# Dihydropyrimidinase (DPYS) in Sus scrofa

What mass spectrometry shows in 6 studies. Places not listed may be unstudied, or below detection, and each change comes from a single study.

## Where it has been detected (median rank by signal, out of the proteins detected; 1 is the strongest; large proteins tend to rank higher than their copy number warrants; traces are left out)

  kidney  rank 150 of 3300 (1 study)
  liver  rank 180 of 3700 (2 studies, 85 to 270)

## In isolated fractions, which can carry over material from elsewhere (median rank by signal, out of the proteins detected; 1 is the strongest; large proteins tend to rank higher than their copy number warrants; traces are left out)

  liver, cytosol  rank 70 of 1300 (1 study)
  kidney, cytosol  rank 110 of 1600 (1 study)
  liver, microsomes  rank 170 of 1800 (1 study)
  liver, microsomes  rank 230 of 1600 (1 study)

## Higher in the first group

  abdominal sepsis with early APRV vs sham laparotomy [blood plasma of female Yorkshire pigs depleted of abundant proteins, 36 h into the experiment]: 10x (n=4)